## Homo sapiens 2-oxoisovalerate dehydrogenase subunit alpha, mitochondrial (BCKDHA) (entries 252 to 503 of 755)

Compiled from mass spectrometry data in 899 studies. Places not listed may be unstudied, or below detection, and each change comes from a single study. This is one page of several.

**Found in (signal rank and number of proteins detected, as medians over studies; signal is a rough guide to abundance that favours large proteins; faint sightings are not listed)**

• Panc 10.05 cells — rank 2100 of 5500 (1 study)
• lung tumor — rank 1800 of 4100 (4 studies, 1800 to 2200)
• OCI-AML3 cells — rank 2100 of 5200 (2 studies, 2000 to 2100)
• pluripotent stem cell-derived neurons — rank 1800 of 4100 (1 study)
• CD34+ hematopoietic stem/progenitor cells — rank 2400 of 7000 (1 study)
• OVCAR-3 cells — rank 2700 of 8700 (2 studies, 1400 to 4000)
• cerebral organoids — rank 2300 of 6100 (7 studies, 1300 to 2800)
• high-grade glioma — rank 1400 of 2300 (1 study)
• SK-N-SH cells (Homo sapiens with Japanese encephalitis virus) — rank 1600 of 3200 (1 study)
• prostate cancer cells — rank 2700 of 8400 (2 studies, 2400 to 2900)
• double-positive cells — rank 2200 of 5800 (1 study)
• Huh7 cells (Homo sapiens with MERS coronavirus) — rank 2400 of 6900 (1 study)
• sensorimotor cortex — rank 1700 of 3200 (1 study)
• Jurkat cells — rank 2400 of 6700 (12 studies, middle half 2100 to 2800)
• HEL92.1.7 cells — rank 2200 of 5800 (1 study)
• melanoma — rank 2300 of 6100 (2 studies, 2100 to 2500)
• colorectal cancer organoids — rank 2300 of 6200 (3 studies, 1700 to 2400)
• induced pluripotent stem cells — rank 2500 of 7500 (16 studies, middle half 1900 to 3100)
• type 2 skeletal muscle fibers — rank 1300 of 1900 (1 study)
• SK-N-BE(2)-C cells — rank 2000 of 4700 (1 study)
• NB1 cells — rank 2700 of 8300 (2 studies, 2100 to 3200)
• naive B cells — rank 1700 of 3300 (2 studies, 1300 to 2100)
• middle temporal gyrus — rank 1700 of 3200 (1 study)
• iPSC-derived cortical neurons — rank 2200 of 5500 (2 studies, 1600 to 2800)
• PL-21 cells — rank 2200 of 5700 (1 study)
• brainstem — rank 1900 of 4000 (1 study)
• SKM-1 cells — rank 2300 of 6000 (1 study)
• meninges — rank 1700 of 3100 (1 study)
• T-REx-293 cells — rank 2500 of 7100 (2 studies, 2100 to 2900)
• renal proximal tubular epithelial cells (Homo sapiens with BK polyomavirus) — rank 2600 of 7500 (1 study)
• OCI-AML5 cells — rank 2300 of 5900 (1 study)
• temporal lobe — rank 1800 of 3800 (1 study)
• MKL-1 cells (Homo sapiens with Merkel cell polyomavirus) — rank 1900 of 3900 (1 study)
• pelvis — rank 2200 of 5400 (1 study)
• pericytes — rank 2400 of 6500 (1 study)
• THP-1 cells — rank 2200 of 5500 (14 studies, middle half 1900 to 2500)
• QBI-293 cells — rank 2500 of 7000 (1 study)
• organotypic epidermis — rank 2500 of 6700 (1 study)
• HK-2 cells — rank 2000 of 4600 (2 studies, 1900 to 2200)
• gastric cancer cell lines — rank 2600 of 7500 (1 study)
• urinary bladder — rank 2000 of 4600 (1 study)
• bone marrow mesenchymal stromal cells — rank 2100 of 4800 (2 studies, 1900 to 2200)
• iPSC-derived macrophages — rank 2600 of 7200 (2 studies, 2200 to 2900)
• iPSC-derived neurons — rank 2500 of 6800 (6 studies, 1200 to 3100)
• induced neurons — rank 2500 of 6700 (4 studies, 2200 to 3700)
• SH-SY5Y cells — rank 2600 of 7500 (13 studies, middle half 2000 to 3100)
• Mono-Mac-6 cells — rank 2300 of 6000 (1 study)
• HPAC cells — rank 2400 of 6100 (1 study)
• BT-549 cells — rank 2300 of 5900 (4 studies, 1200 to 3200)
• peripheral blood leukemia cells — rank 2300 of 5600 (3 studies, 2000 to 2400)
• SD-1 cells — rank 2300 of 5700 (1 study)
• Huh7 cells (Homo sapiens with SARS coronavirus) — rank 2400 of 6500 (1 study)
• DLD-1 cells — rank 2300 of 5600 (6 studies, 1400 to 3700)
• placenta — rank 1500 of 2500 (1 study)
• A549 cells — rank 2600 of 7200 (19 studies, middle half 2300 to 3600)
• P12-ICHIKAWA cells — rank 1800 of 3300 (1 study)
• skeletal muscle — rank 1700 of 3100 (8 studies, middle half 1500 to 2000)
• A431 cells — rank 2700 of 7900 (3 studies, 1500 to 3000)
• colon mucosa — rank 2000 of 4200 (3 studies, 1500 to 2600)
• H9 embryonic stem cells — rank 2100 of 4600 (1 study)
• vertebra — rank 2300 of 5700 (1 study)
• CD8+ T cells — rank 1500 of 2400 (2 studies, 1300 to 1700)
• BT40 cells — rank 2100 of 4600 (1 study)
• Capan-2 cells — rank 2200 of 4900 (1 study)
• SIG-M5 cells — rank 2400 of 5800 (1 study)
• SK-OV-3 cells — rank 2100 of 4400 (2 studies, 1600 to 2500)
• BT-474 cells — rank 2400 of 5800 (4 studies, 840 to 3700)
• pancreatic tumor — rank 2800 of 7600 (1 study)
• iPSC-derived midbrain progenitor cells — rank 2600 of 6700 (1 study)
• Hep3B2.1-7 cells — rank 2600 of 6600 (1 study)
• cartilage chondrocytes — rank 1800 of 3100 (1 study)
• U1 cells (Homo sapiens with Human immunodeficiency virus 1) — rank 2500 of 6400 (1 study)
• skull bone marrow — rank 2100 of 4300 (1 study)
• exocrine pancreas parenchyma — rank 1600 of 2500 (1 study)
• OE19 cells — rank 1800 of 3200 (1 study)
• enteroids — rank 2500 of 6300 (1 study)
• RD cells — rank 2800 of 7700 (2 studies, 2100 to 3500)
• HEK293T cells — rank 2400 of 5700 (32 studies, middle half 2000 to 3100)
• Huh7 cells (Homo sapiens with Severe acute respiratory syndrome coronavirus 2) — rank 2400 of 5900 (2 studies, 2100 to 2800)
• TEX cells — rank 2600 of 6800 (1 study)
• skin — rank 2300 of 5200 (3 studies, 840 to 3500)
• 22Rv1 cells — rank 2300 of 5100 (8 studies, middle half 960 to 2600)
• pericytes (Homo sapiens with Human immunodeficiency virus 1 with Severe acute respiratory syndrome coronavirus 2) — rank 2600 of 6500 (1 study)
• QH cells — rank 1900 of 3500 (1 study)
• DKFZ-BT40 cells — rank 2400 of 5600 (1 study)
• subcutaneous adipose tissue — rank 2000 of 3900 (3 studies, 970 to 2200)
• dorsolateral prefrontal cortex — rank 1700 of 2800 (1 study)
• AML blasts — rank 2500 of 5800 (2 studies, 1900 to 3000)
• IMR-32 cells — rank 1800 of 3200 (1 study)
• pericytes (Homo sapiens with Severe acute respiratory syndrome coronavirus 2) — rank 2600 of 6500 (1 study)
• amniotic fluid cells — rank 1700 of 2700 (1 study)
• renal proximal tubular epithelial cells — rank 2800 of 7500 (1 study)
• SNU-387 cells — rank 2600 of 6300 (2 studies, 2300 to 2800)
• sperm — rank 2300 of 5000 (3 studies, 2000 to 2600)
• induced regulatory T cells — rank 1900 of 3500 (1 study)
• PLB-985 cells — rank 2500 of 5900 (1 study)
• GAMG cells — rank 2700 of 7000 (2 studies, 2100 to 3300)
• ovarian clear cell carcinoma cells — rank 2600 of 6100 (1 study)
• iPSC-derived midbrain dopaminergic neurons — rank 2700 of 6800 (2 studies)
• Calu-3 cells (Homo sapiens with Severe acute respiratory syndrome coronavirus 2) — rank 2800 of 7400 (3 studies, 2000 to 3100)
• neural stem cells — rank 3000 of 8400 (2 studies, 2600 to 3400)
• brainstem organoids — rank 1800 of 3000 (1 study)
• HCC1937 cells — rank 2100 of 4100 (1 study)
• MM6 cells — rank 2500 of 5900 (1 study)
• H441 cells — rank 2900 of 7700 (2 studies, 2600 to 3300)
• MCF-7 cells — rank 2500 of 5900 (19 studies, middle half 2200 to 2800)
• LOUCY cells — rank 2000 of 3600 (1 study)
• parietal cortex — rank 2000 of 3700 (1 study)
• CD3+ T cells — rank 1900 of 3100 (1 study)
• conventional CD4+ T cells — rank 1800 of 3000 (1 study)
• embryonic stem cells — rank 2800 of 7100 (6 studies, 1300 to 4500)
• microglia — rank 2800 of 7200 (1 study)
• RD cells (Homo sapiens with Enterovirus A71) — rank 1700 of 2600 (1 study)
• SUP-T1 cells — rank 1900 of 3100 (1 study)
• pluripotent stem cells — rank 2500 of 5600 (1 study)
• PC-3 cells — rank 2800 of 6600 (8 studies, middle half 2500 to 3200)
• skin organoid epidermis — rank 2900 of 7100 (1 study)
• DKFZ-BT66 cells — rank 2600 of 5700 (1 study)
• Hs 766T cells — rank 1800 of 2700 (1 study)
• differentiated neurons — rank 1900 of 3200 (1 study)
• ALL-SIL cells — rank 2000 of 3300 (1 study)
• iPSC-derived microglia — rank 2400 of 4800 (4 studies, 1400 to 2800)
• iPSC-derived neural cells — rank 3100 of 8300 (1 study)
• HPB-ALL cells — rank 2000 of 3200 (1 study)
• SK-BR-3 cells — rank 2300 of 4500 (2 studies, 650 to 4000)
• HL-60 cells — rank 2600 of 5700 (3 studies, 2100 to 2800)
• EOL-1 cells — rank 2600 of 5900 (1 study)
• Flp-In 293 cells — rank 3000 of 7700 (1 study)
• RPMI-8226 cells — rank 2700 of 6200 (2 studies, 2600 to 2800)
• low-grade serous ovarian cancer cells — rank 2000 of 3400 (1 study)
• lymphoma cell lines — rank 3300 of 9100 (1 study)
• glioblastoma stem cells — rank 1700 of 2500 (1 study)
• neural stem cell spheroids — rank 1800 of 2600 (1 study)
• ileum — rank 2100 of 3500 (1 study)
• dentate gyrus — rank 2400 of 4900 (1 study)
• glioma stem cells — rank 3200 of 8500 (2 studies, 2900 to 3500)
• BLM cells — rank 3100 of 7700 (1 study)
• hESC-derived organoids — rank 3000 of 7200 (1 study)
• NB4 cells — rank 2500 of 4900 (2 studies, 2100 to 2900)
• SCaBER cells — rank 2600 of 5400 (1 study)
• skin mast cells — rank 1900 of 2900 (1 study)
• vertebra bone marrow — rank 2600 of 5400 (1 study)
• olfactory mucosa — rank 2000 of 3300 (1 study)
• adipose tissue mast cells — rank 1900 of 3000 (1 study)
• HT-1080 cells — rank 3200 of 8200 (1 study)
• SU.86.86 cells — rank 3200 of 7900 (1 study)
• cancer-associated fibroblasts — rank 2900 of 6700 (2 studies, 2200 to 3600)
• CCRF-CEM cells — rank 2100 of 3600 (1 study)
• dermal fibroblasts — rank 2700 of 5700 (8 studies, middle half 2200 to 3700)
• endothelial colony forming cells — rank 3300 of 8300 (1 study)
• HMC3 cells — rank 3200 of 8100 (2 studies, 3100 to 3300)
• KARPAS-45 cells — rank 2100 of 3400 (1 study)
• HepAD38 cells — rank 2400 of 4400 (1 study)
• HepG2 cells — rank 2800 of 6200 (19 studies, middle half 2200 to 3300)
• monocyte-derived macrophages — rank 2700 of 5700 (6 studies, 1500 to 3700)
• MUTZ-3 cells — rank 2300 of 4200 (1 study)
• carotid atherosclerotic plaque — rank 2400 of 4400 (1 study)
• KG-1 cells — rank 2800 of 6000 (1 study)
• LNCaP AI cells — rank 3000 of 6700 (1 study)
• MOLT-16 cells — rank 2100 of 3400 (1 study)
• NCI-H2030 cells — rank 2800 of 6200 (1 study)
• OV81.2 cells — rank 3100 of 7200 (1 study)
• intestinal epithelial cell monolayers — rank 2700 of 5500 (1 study)
• MDA-MB-231 cells — rank 3000 of 6700 (10 studies, middle half 2400 to 3800)
• RS4;11 cells — rank 2800 of 5800 (1 study)
• teratoma — rank 2100 of 3400 (1 study)
• SK-N-BE(2) cells (Homo sapiens with Human alphaherpesvirus 3) — rank 2700 of 5600 (1 study)
• muscle-tendon tissue — rank 2000 of 3000 (1 study)
• pancreatic ductal adenocarcinoma xenograft (Homo sapiens with Mus musculus) — rank 1900 of 2800 (1 study)
• A549 cells (Homo sapiens with Severe acute respiratory syndrome coronavirus 2) — rank 2800 of 6000 (2 studies, 2600 to 3100)
• fibroblasts — rank 3100 of 7000 (4 studies, 2500 to 3600)
• UT-7 cells — rank 2800 of 5900 (1 study)
• hepatocyte-like cells — rank 2100 of 3300 (1 study)
• pelvis bone marrow — rank 2700 of 5500 (1 study)
• skin fibroblasts — rank 2500 of 4400 (5 studies, 1700 to 4000)
• germinal vesicle oocytes — rank 2900 of 6000 (1 study)
• LUHMES cells — rank 2500 of 4700 (2 studies, 1600 to 3400)
• HLE-B3 cells — rank 2500 of 4600 (1 study)
• fibroblasts (Homo sapiens with Human betaherpesvirus 5) — rank 3100 of 6900 (1 study)
• Ewing sarcoma cells — rank 3200 of 7300 (1 study)
• hepatic stellate cells — rank 3000 of 6400 (1 study)
• HSB-2 cells — rank 2100 of 3300 (1 study)
• H4 cells — rank 2700 of 5100 (1 study)
• hippocampal graft (Homo sapiens with Mus musculus) — rank 3300 of 7600 (1 study)
• iPSC-derived cardiomyocyte differentiation culture — rank 2500 of 4400 (1 study)
• U937 cells — rank 2700 of 5400 (6 studies, 2400 to 3200)
• 2-cell embryo — rank 2900 of 6100 (1 study)
• EBC-1 cells — rank 3200 of 7100 (1 study)
• bronchial epithelial cells — rank 2600 of 4600 (2 studies, 1900 to 3200)
• CD8+ CAR-T cells — rank 3000 of 6400 (1 study)
• regulatory T cells — rank 2100 of 3100 (1 study)
• MFM223 and MDA-MB-231 cells — rank 3200 of 6900 (1 study)
• iPS cells — rank 3200 of 7100 (2 studies, 2300 to 4200)
• T cells — rank 2300 of 3700 (5 studies, 1500 to 3100)
• HaCaT cells — rank 3500 of 8400 (3 studies, 2300 to 4600)
• H460 cells — rank 3100 of 6500 (1 study)
• tonsil — rank 2700 of 5000 (1 study)
• VL-17A cells — rank 3000 of 6100 (1 study)
• AsPC-1 cells — rank 3100 of 6700 (1 study)
• testis — rank 2900 of 5700 (1 study)
• Expi293F cells — rank 2300 of 3400 (1 study)
• pancreatic tumor epithelium — rank 2200 of 3200 (1 study)
• Ewing sarcoma xenograft tumors (Homo sapiens with Mus musculus) — rank 2900 of 5600 (1 study)
• U2OS cells — rank 3100 of 6600 (8 studies, middle half 3000 to 3700)
• A549-ACE2 cells — rank 2900 of 5400 (2 studies, 2600 to 3100)
• A431/CCKBR cells — rank 2300 of 3500 (1 study)
• HUVEC — rank 3400 of 7500 (4 studies, 1400 to 4000)
• lung adenocarcinoma cells — rank 3300 of 7100 (2 studies, 3200 to 3400)
• RCC4 cells — rank 3100 of 6300 (1 study)
• SKOV3-IP1 cells — rank 3100 of 6300 (1 study)
• LS1034 cells — rank 3500 of 7900 (1 study)
• Huh7 xenograft tumor (Homo sapiens with Mus musculus) — rank 2600 of 4400 (1 study)
• A549-ACE2 cells (Homo sapiens with Severe acute respiratory syndrome coronavirus 2) — rank 2900 of 5400 (2 studies, 2600 to 3200)
• fibroblasts (Homo sapiens with Murine respirovirus) — rank 3400 of 7300 (1 study)
• KBM-7 cells — rank 3400 of 7500 (1 study)
• THP-1 macrophages — rank 2900 of 5200 (6 studies, 1300 to 4300)
• SNU-C5 cells (Homo sapiens with Escherichia coli) — rank 3800 of 9100 (1 study)
• brain organoids (Homo sapiens with Oropouche virus) — rank 2900 of 5200 (1 study)
• oral squamous cell carcinoma — rank 2700 of 4600 (1 study)
• synovial membrane — rank 3300 of 7000 (1 study)
• liver endothelial cells — rank 3700 of 8400 (1 study)
• A549-ACE2 cells (Homo sapiens with Severe acute respiratory syndrome-related coronavirus) — rank 3000 of 5700 (1 study)
• HUVEC-CS cells — rank 3100 of 5900 (1 study)
• LPS141 cells — rank 3300 of 6600 (1 study)
• iPSC-derived neuronal cells — rank 3500 of 7600 (1 study)
• CD4+ CAR-T cells — rank 2900 of 5100 (1 study)
• patient-derived glioblastoma cells — rank 2600 of 4100 (1 study)
• Caco-2 cells (Homo sapiens with Severe acute respiratory syndrome coronavirus 2) — rank 3000 of 5200 (3 studies, 2500 to 3200)
• HFFF-TERT fibroblasts (Homo sapiens with Human betaherpesvirus 5) — rank 3600 of 7800 (1 study)
• ES-2 cells — rank 2900 of 4800 (1 study)
• BeWo b30 cells — rank 2600 of 4000 (1 study)
• SW1990 cells — rank 3500 of 7000 (1 study)
• low-grade serous ovarian carcinoma cell lines — rank 3100 of 5500 (1 study)
• RPE1 cells — rank 3000 of 5100 (2 studies, 2800 to 3200)
• 1321N1 cells — rank 4400 of 11000 (1 study)
• OECM-1 cells — rank 3400 of 6700 (1 study)
• keratinocytes — rank 2600 of 4000 (3 studies, 1400 to 3000)
• tumor — rank 3300 of 6200 (1 study)
• RKO cells — rank 3500 of 7000 (5 studies, 2100 to 4000)
• SNU-C5 cells — rank 3800 of 8000 (1 study)
• aortic endothelial cells — rank 3900 of 8600 (1 study)
• BJ-5ta cells — rank 3400 of 6400 (1 study)
• occipital cortex — rank 2600 of 3800 (1 study)
• SK-MEL-239 cells — rank 2900 of 4700 (1 study)
• U-87 MG cells — rank 3800 of 7900 (2 studies, 3500 to 4100)
• neural progenitor cells — rank 3600 of 7300 (3 studies, 2000 to 3800)
• HK-2 cells (Homo sapiens with Severe acute respiratory syndrome coronavirus 2) — rank 2800 of 4300 (1 study)
• A549-hACE2 cells — rank 3500 of 6700 (1 study)
• brain endothelial cells — rank 4000 of 8500 (1 study)
• EA.hy926 cells — rank 3800 of 7900 (2 studies, 3500 to 4100)
• rectal cancer — rank 2700 of 4000 (1 study)
• nasal mucosa — rank 2700 of 4000 (1 study)